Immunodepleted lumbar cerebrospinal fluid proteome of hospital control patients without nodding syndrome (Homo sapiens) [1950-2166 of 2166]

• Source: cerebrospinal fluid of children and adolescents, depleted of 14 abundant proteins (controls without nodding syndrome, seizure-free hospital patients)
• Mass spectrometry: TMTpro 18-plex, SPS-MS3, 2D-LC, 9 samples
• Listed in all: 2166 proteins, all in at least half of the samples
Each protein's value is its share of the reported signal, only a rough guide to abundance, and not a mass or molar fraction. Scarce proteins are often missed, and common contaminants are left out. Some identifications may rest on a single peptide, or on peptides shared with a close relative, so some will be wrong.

• DIAPH1 – Protein diaphanous homolog 1 [O60610]  2.7 ppm
• RPH3A – Rabphilin-3A [Q9Y2J0]  2.7 ppm
• LRP4 – Low-density lipoprotein receptor-related protein 4 [O75096]  2.7 ppm
• CD302 – CD302 antigen [Q8IX05]  2.7 ppm
• ATP5MC1 – ATP synthase F(0) complex subunit C1, mitochondrial [P05496]  2.7 ppm
• LIFR – Leukemia inhibitory factor receptor [P42702]  2.6 ppm
• PLOD2 – Procollagen-lysine,2-oxoglutarate 5-dioxygenase 2 [O00469]  2.6 ppm
• DBNL – Drebrin-like protein [Q9UJU6]  2.6 ppm
• H1-2 – Histone H1.2 [P16403]  2.6 ppm
• U2AF2 – Splicing factor U2AF 65 kDa subunit [P26368]  2.6 ppm
• ABI2 – Abl interactor 2 [Q9NYB9]  2.6 ppm
• LAIR2 – Leukocyte-associated immunoglobulin-like receptor 2 [Q6ISS4]  2.6 ppm
• LAMTOR3 – Ragulator complex protein LAMTOR3 [Q9UHA4]  2.6 ppm
• VAV1 – Proto-oncogene vav [P15498]  2.5 ppm
• PSMC4 – 26S proteasome regulatory subunit 6B [P43686]  2.5 ppm
• KCNMA1 – Calcium-activated potassium channel subunit alpha-1 [Q12791]  2.5 ppm
• PCDHA11 – Protocadherin alpha-11 [Q9Y5I1]  2.5 ppm
• CORO1B – Coronin-1B [Q9BR76]  2.4 ppm
• APMAP – Adipocyte plasma membrane-associated protein [Q9HDC9]  2.4 ppm
• RPS3A – Small ribosomal subunit protein eS1 [P61247]  2.4 ppm
• RNASE3 – Eosinophil cationic protein [P12724]  2.4 ppm
• TFF1 – Trefoil factor 1 [P04155]  2.4 ppm
• SLC4A1 – Band 3 anion transport protein [P02730]  2.4 ppm
• DHX15 – ATP-dependent RNA helicase DHX15 [O43143]  2.4 ppm
• CDV3 – Protein CDV3 homolog [Q9UKY7]  2.4 ppm
• PCSK9 – Proprotein convertase subtilisin/kexin type 9 [Q8NBP7]  2.4 ppm
• MYO1F – Unconventional myosin-If [O00160]  2.3 ppm
• CX3CL1 – Fractalkine [P78423]  2.3 ppm
• TPBG – Trophoblast glycoprotein [Q13641]  2.3 ppm
• SCN1B – Sodium channel regulatory subunit beta-1 [Q07699]  2.3 ppm
• IGKV1-12 – Immunoglobulin kappa variable 1-12 [A0A0C4DH73]  2.3 ppm
• B3GNT8 – UDP-GlcNAc:betaGal beta-1,3-N-acetylglucosaminyltransferase 8 [Q7Z7M8]  2.2 ppm
• SRSF7 – Serine/arginine-rich splicing factor 7 [Q16629]  2.2 ppm
• RBBP4 – Histone-binding protein RBBP4 [Q09028]  2.2 ppm
• SEPTIN6 – Septin-6 [Q14141]  2.2 ppm
• IGHV2-70D – Immunoglobulin heavy variable 2-70D [A0A0C4DH43]  2.2 ppm
• RPS11 – Small ribosomal subunit protein uS17 [P62280]  2.2 ppm
• POMC – Pro-opiomelanocortin [P01189]  2.2 ppm
• PLXNA4 – Plexin-A4 [Q9HCM2]  2.2 ppm
• FGL1 – Fibrinogen-like protein 1 [Q08830]  2.2 ppm
• USP5 – Ubiquitin carboxyl-terminal hydrolase 5 [P45974]  2.1 ppm
• SPTB – Spectrin beta chain, erythrocytic [P11277]  2.1 ppm
• SKAP2 – Src kinase-associated phosphoprotein 2 [O75563]  2.1 ppm
• NCCRP1 – F-box only protein 50 [Q6ZVX7]  2.1 ppm
• SDK1 – Protein sidekick-1 [Q7Z5N4]  2.1 ppm
• SEMA6C – Semaphorin-6C [Q9H3T2]  2.1 ppm
• FASN – Fatty acid synthase [P49327]  2.1 ppm
• IL1RN – Interleukin-1 receptor antagonist protein [P18510]  2.1 ppm
• H1-4 – Histone H1.4 [P10412]  2.1 ppm
• ENPP1 – Ectonucleotide pyrophosphatase/phosphodiesterase family member 1 [P22413]  2.1 ppm
• CST4 – Cystatin-S [P01036]  2.1 ppm
• LINGO3 – Leucine-rich repeat and immunoglobulin-like domain-containing nogo receptor-interacting protein 3 [P0C6S8]  2.1 ppm
• HBEGF – Proheparin-binding EGF-like growth factor [Q99075]  2.1 ppm
• EIF3L – Eukaryotic translation initiation factor 3 subunit L [Q9Y262]  2 ppm
• TCP1 – T-complex protein 1 subunit alpha [P17987]  2 ppm, seen in 8 of 9
• C1QL3 – Complement C1q-like protein 3 [Q5VWW1]  2 ppm
• TMEM109 – Voltage-gated monoatomic cation channel TMEM109 [Q9BVC6]  2 ppm
• ACLY – ATP-citrate synthase [P53396]  2 ppm
• CBX1 – Chromobox protein homolog 1 [P83916]  2 ppm
• DDX17 – Probable ATP-dependent RNA helicase DDX17 [Q92841]  2 ppm
• PRDX4 – Peroxiredoxin-4 [Q13162]  2 ppm
• GNB1 – Guanine nucleotide-binding protein G(I)/G(S)/G(T) subunit beta-1 [P62873]  1.9 ppm
• RPS8 – Small ribosomal subunit protein eS8 [P62241]  1.9 ppm
• KLK9 – Kallikrein-9 [Q9UKQ9]  1.9 ppm
• NPC1 – NPC intracellular cholesterol transporter 1 [O15118]  1.9 ppm
• RPA1 – Replication protein A 70 kDa DNA-binding subunit [P27694]  1.9 ppm
• EEA1 – Early endosome antigen 1 [Q15075]  1.9 ppm
• PFKL – ATP-dependent 6-phosphofructokinase, liver type [P17858]  1.9 ppm
• GABBR1 – Gamma-aminobutyric acid type B receptor subunit 1 [Q9UBS5]  1.9 ppm
• IGHV1-18 – Immunoglobulin heavy variable 1-18 [A0A0C4DH31]  1.8 ppm
• SERPINB13 – Serpin B13 [Q9UIV8]  1.8 ppm
• FKBP7 – Peptidyl-prolyl cis-trans isomerase FKBP7 [Q9Y680]  1.8 ppm
• FLRT2 – Leucine-rich repeat transmembrane protein FLRT2 [O43155]  1.8 ppm
• SPRN – Shadow of prion protein [Q5BIV9]  1.8 ppm
• AARS1 – Alanine--tRNA ligase, cytoplasmic [P49588]  1.8 ppm
• EPB41L2 – Band 4.1-like protein 2 [O43491]  1.8 ppm
• GLUD1 – Glutamate dehydrogenase 1, mitochondrial [P00367]  1.8 ppm
• RPS4X – Small ribosomal subunit protein eS4, X isoform [P62701]  1.8 ppm, seen in 8 of 9
• RELT – Tumor necrosis factor receptor superfamily member 19L [Q969Z4]  1.8 ppm
• STAM – Signal transducing adapter molecule 1 [Q92783]  1.7 ppm
• PLA1A – Phospholipase A1 member A [Q53H76]  1.7 ppm
• SNRPD3 – Small nuclear ribonucleoprotein Sm D3 [P62318]  1.7 ppm
• CRISP2 – Cysteine-rich secretory protein 2 [P16562]  1.7 ppm
• PSMB8 – Proteasome subunit beta type-8 [P28062]  1.7 ppm
• EDIL3 – EGF-like repeat and discoidin I-like domain-containing protein 3 [O43854]  1.7 ppm
• METAP2 – Methionine aminopeptidase 2 [P50579]  1.7 ppm
• IGHV1OR15-1 – Immunoglobulin heavy variable 1/OR15-1 (non-functional) [A0A075B7D0]  1.7 ppm
• IGHV4-4 – Immunoglobulin heavy variable 4-4 [A0A075B6R2]  1.7 ppm
• PCBP2 – Poly(rC)-binding protein 2 [Q15366]  1.7 ppm
• FRRS1 – Ferric-chelate reductase 1 [Q6ZNA5]  1.7 ppm
• SRPRA – Signal recognition particle receptor subunit alpha [P08240]  1.6 ppm
• PTGR1 – Prostaglandin reductase 1 [Q14914]  1.6 ppm
• CHST14 – Carbohydrate sulfotransferase 14 [Q8NCH0]  1.6 ppm
• OS9 – Protein OS-9 [Q13438]  1.6 ppm
• CCDC126 – Coiled-coil domain-containing protein 126 [Q96EE4]  1.6 ppm
• ASTN2 – Astrotactin-2 [O75129]  1.6 ppm
• DNAJC8 – DnaJ homolog subfamily C member 8 [O75937]  1.6 ppm
• IGKV1-9 – Immunoglobulin kappa variable 1-9 [A0A0C4DH69]  1.6 ppm
• ISYNA1 – Inositol-3-phosphate synthase 1 [Q9NPH2]  1.6 ppm
• MAPK14 – Mitogen-activated protein kinase 14 [Q16539]  1.6 ppm
• C11orf87 – Uncharacterized protein C11orf87 [Q6NUJ2]  1.5 ppm
• IGKV2-28 – Immunoglobulin kappa variable 2-28 [A0A075B6P5]  1.5 ppm
• FABP6 – Gastrotropin [P51161]  1.5 ppm
• HNRNPAB – Heterogeneous nuclear ribonucleoprotein A/B [Q99729]  1.5 ppm
• JAG2 – Protein jagged-2 [Q9Y219]  1.5 ppm
• ATIC – Bifunctional purine biosynthesis protein ATIC [P31939]  1.5 ppm, seen in 8 of 9
• IGHV4-30-2 – Immunoglobulin heavy variable 4-30-2 [A0A087WSY4]  1.4 ppm
• HLA-DRB1 – HLA class II histocompatibility antigen, DRB1 beta chain [P01911]  1.4 ppm
• NAPA – Alpha-soluble NSF attachment protein [P54920]  1.4 ppm
• FZD9 – Frizzled-9 [O00144]  1.4 ppm
• IGHV3-35 – Probable non-functional immunoglobulin heavy variable 3-35 [A0A0C4DH35]  1.4 ppm
• OLFM3 – Noelin-3 [Q96PB7]  1.4 ppm
• MYH14 – Myosin-14 [Q7Z406]  1.3 ppm
• GNPDA2 – Glucosamine-6-phosphate deaminase 2 [Q8TDQ7]  1.3 ppm
• COL5A3 – Collagen alpha-3(V) chain [P25940]  1.3 ppm
• OXSR1 – Serine/threonine-protein kinase OSR1 [O95747]  1.3 ppm
• FABP4 – Fatty acid-binding protein, adipocyte [P15090]  1.3 ppm
• VEGFD – Vascular endothelial growth factor D [O43915]  1.3 ppm
• SEMA5A – Semaphorin-5A [Q13591]  1.2 ppm
• OBP2B – Odorant-binding protein 2b [Q9NPH6]  1.2 ppm
• RAP1B – Ras-related protein Rap-1b [P61224]  1.2 ppm
• MAP6 – Microtubule-associated protein 6 [Q96JE9]  1.2 ppm
• IGHV3-73 – Immunoglobulin heavy variable 3-73 [A0A0B4J1V6]  1.2 ppm
• DSCAML1 – Cell adhesion molecule DSCAML1 [Q8TD84]  1.1 ppm
• CDHR5 – Cadherin-related family member 5 [Q9HBB8]  1.1 ppm
• NDNF – Protein NDNF [Q8TB73]  1.1 ppm
• COPE – Coatomer subunit epsilon [O14579]  1.1 ppm, seen in 8 of 9
• EXTL3 – Exostosin-like 3 [O43909]  1.1 ppm
• LRRC4C – Leucine-rich repeat-containing protein 4C [Q9HCJ2]  1 ppm
• TXNRD2 – Thioredoxin reductase 2, mitochondrial [Q9NNW7]  1 ppm
• SARS1 – Serine--tRNA ligase, cytoplasmic [P49591]  1 ppm
• HYI – Putative hydroxypyruvate isomerase [Q5T013]  1 ppm
• PPM1L – Protein phosphatase 1L [Q5SGD2]  0.98 ppm
• NCF4 – Neutrophil cytosol factor 4 [Q15080]  0.95 ppm
• ATP5F1A – ATP synthase F(1) complex subunit alpha, mitochondrial [P25705]  0.94 ppm, seen in 8 of 9
• NDST2 – Bifunctional heparan sulfate N-deacetylase/N-sulfotransferase 2 [P52849]  0.94 ppm
• GZMK – Granzyme K [P49863]  0.94 ppm, seen in 8 of 9
• CHPF – Chondroitin sulfate synthase 2 [Q8IZ52]  0.93 ppm
• LDLRAD2 – Low-density lipoprotein receptor class A domain-containing protein 2 [Q5SZI1]  0.93 ppm
• LAMA1 – Laminin subunit alpha-1 [P25391]  0.92 ppm
• IGLV2-8 – Immunoglobulin lambda variable 2-8 [P01709]  0.91 ppm
• PCSK6 – Proprotein convertase subtilisin/kexin type 6 [P29122]  0.9 ppm
• CGA – Glycoprotein hormones alpha chain [P01215]  0.9 ppm
• SCIN – Scinderin [Q9Y6U3]  0.89 ppm, seen in 8 of 9
• SEMA3D – Semaphorin-3D [O95025]  0.86 ppm
• OPALIN – Opalin [Q96PE5]  0.85 ppm
• PSMC5 – 26S proteasome regulatory subunit 8 [P62195]  0.85 ppm, seen in 8 of 9
• RAB8B – Ras-related protein Rab-8B [Q92930]  0.84 ppm
• DCK – Deoxycytidine kinase [P27707]  0.83 ppm
• BIN2 – Bridging integrator 2 [Q9UBW5]  0.83 ppm
• IFIT3 – Interferon-induced protein with tetratricopeptide repeats 3 [O14879]  0.83 ppm
• PSMD1 – 26S proteasome non-ATPase regulatory subunit 1 [Q99460]  0.83 ppm, seen in 7 of 9
• MMP19 – Matrix metalloproteinase-19 [Q99542]  0.83 ppm
• CFHR4 – Complement factor H-related protein 4 [Q92496]  0.78 ppm
• IGHV3-53 – Immunoglobulin heavy variable 3-53 [P01767]  0.77 ppm
• MMP15 – Matrix metalloproteinase-15 [P51511]  0.76 ppm
• ARHGEF1 – Rho guanine nucleotide exchange factor 1 [Q92888]  0.76 ppm
• DDOST – Dolichyl-diphosphooligosaccharide--protein glycosyltransferase 48 kDa subunit [P39656]  0.74 ppm
• TPD52L2 – Tumor protein D54 [O43399]  0.69 ppm
• FJX1 – Four-jointed box protein 1 [Q86VR8]  0.67 ppm
• IGHV3-66 – Immunoglobulin heavy variable 3-66 [A0A0C4DH42]  0.66 ppm
• THUMPD1 – THUMP domain-containing protein 1 [Q9NXG2]  0.66 ppm
• ACVR2B – Activin receptor type-2B [Q13705]  0.66 ppm
• GMFG – Glia maturation factor gamma [O60234]  0.66 ppm, seen in 8 of 9
• NECTIN3 – Nectin-3 [Q9NQS3]  0.65 ppm, seen in 8 of 9
• PADI4 – Protein-arginine deiminase type-4 [Q9UM07]  0.65 ppm
• HNRNPF – Heterogeneous nuclear ribonucleoprotein F [P52597]  0.65 ppm, seen in 8 of 9
• GAPDHS – Glyceraldehyde-3-phosphate dehydrogenase, testis-specific [O14556]  0.64 ppm, seen in 8 of 9
• NRDC – Nardilysin [O43847]  0.62 ppm, seen in 7 of 9
• CSE1L – Exportin-2 [P55060]  0.61 ppm, seen in 7 of 9
• RAB1B – Ras-related protein Rab-1B [Q9H0U4]  0.61 ppm, seen in 8 of 9
• MATR3 – Matrin-3 [P43243]  0.61 ppm, seen in 8 of 9
• H2AC21 – Histone H2A type 2-B [Q8IUE6]  0.56 ppm, seen in 7 of 9
• HNRNPDL – Heterogeneous nuclear ribonucleoprotein D-like [O14979]  0.55 ppm
• IGKV2D-30 – Immunoglobulin kappa variable 2D-30 [A0A075B6S6]  0.53 ppm
• IGLC7 – Immunoglobulin lambda constant 7 [A0M8Q6]  0.53 ppm, seen in 7 of 9
• RGN – Regucalcin [Q15493]  0.52 ppm
• TPR – Nucleoprotein TPR [P12270]  0.52 ppm, seen in 7 of 9
• NDRG4 – Protein NDRG4 [Q9ULP0]  0.51 ppm
• LILRA2 – Leukocyte immunoglobulin-like receptor subfamily A member 2 [Q8N149]  0.51 ppm
• HMOX2 – Heme oxygenase 2 [P30519]  0.46 ppm
• RAB3D – Ras-related protein Rab-3D [O95716]  0.46 ppm, seen in 7 of 9
• EHD2 – EH domain-containing protein 2 [Q9NZN4]  0.45 ppm
• CAPN2 – Calpain-2 catalytic subunit [P17655]  0.44 ppm
• FLII – Protein flightless-1 homolog [Q13045]  0.43 ppm, seen in 7 of 9
• IGKV1-27 – Immunoglobulin kappa variable 1-27 [A0A075B6S5]  0.41 ppm
• NCF2 – Neutrophil cytosol factor 2 [P19878]  0.41 ppm, seen in 7 of 9
• IGHV3-64 – Immunoglobulin heavy variable 3-64 [A0A075B6Q5]  0.4 ppm, seen in 8 of 9
• H3C15 – Histone H3.2 [Q71DI3]  0.39 ppm, seen in 7 of 9
• COL11A2 – Collagen alpha-2(XI) chain [P13942]  0.38 ppm, seen in 8 of 9
• FAP – Prolyl endopeptidase FAP [Q12884]  0.37 ppm, seen in 7 of 9
• MTAP – S-methyl-5'-thioadenosine phosphorylase [Q13126]  0.36 ppm, seen in 8 of 9
• IL1R2 – Interleukin-1 receptor type 2 [P27930]  0.36 ppm
• INA – Alpha-internexin [Q16352]  0.36 ppm
• RAD23B – UV excision repair protein RAD23 homolog B [P54727]  0.36 ppm, seen in 7 of 9
• PCDH12 – Protocadherin-12 [Q9NPG4]  0.35 ppm
• COL2A1 – Collagen alpha-1(II) chain [P02458]  0.35 ppm
• IGKV1-16 – Immunoglobulin kappa variable 1-16 [P04430]  0.31 ppm, seen in 7 of 9
• BPTF – Nucleosome-remodeling factor subunit BPTF [Q12830]  0.28 ppm, seen in 7 of 9
• OXR1 – Oxidation resistance protein 1 [Q8N573]  0.28 ppm
• LMAN2L – VIP36-like protein [Q9H0V9]  0.26 ppm, seen in 7 of 9
• PABPC1 – Polyadenylate-binding protein 1 [P11940]  0.26 ppm, seen in 7 of 9
• IGKV1D-17 – Immunoglobulin kappa variable 1D-17 [A0A075B6S4]  0.24 ppm, seen in 8 of 9
• EIF3B – Eukaryotic translation initiation factor 3 subunit B [P55884]  0.24 ppm, seen in 6 of 9
• CPNE1 – Copine-1 [Q99829]  0.23 ppm, seen in 6 of 9
• BTN2A1 – Butyrophilin subfamily 2 member A1 [Q7KYR7]  0.21 ppm, seen in 6 of 9
• MPP1 – 55 kDa erythrocyte membrane protein [Q00013]  0.21 ppm, seen in 7 of 9
• ITGB4 – Integrin beta-4 [P16144]  0.21 ppm, seen in 8 of 9
• IGLV1-44 – Immunoglobulin lambda variable 1-44 [P01699]  0.21 ppm, seen in 8 of 9
• PCDHGA4 – Protocadherin gamma-A4 [Q9Y5G9]  0.2 ppm, seen in 8 of 9
• MUC19 – Mucin-19 [Q7Z5P9]  0.18 ppm, seen in 6 of 9
• TMED10 – Transmembrane emp24 domain-containing protein 10 [P49755]  0.18 ppm, seen in 6 of 9
• STATH – Statherin [P02808]  0.17 ppm, seen in 7 of 9
• HLA-E – HLA class I histocompatibility antigen, alpha chain E [P13747]  0.15 ppm, seen in 8 of 9
• TENM2 – Teneurin-2 [Q9NT68]  0.12 ppm, seen in 7 of 9
• CAMK2B – Calcium/calmodulin-dependent protein kinase type II subunit beta [Q13554]  0.12 ppm, seen in 7 of 9
• TMEFF1 – Tomoregulin-1 [Q8IYR6]  0.081 ppm, seen in 6 of 9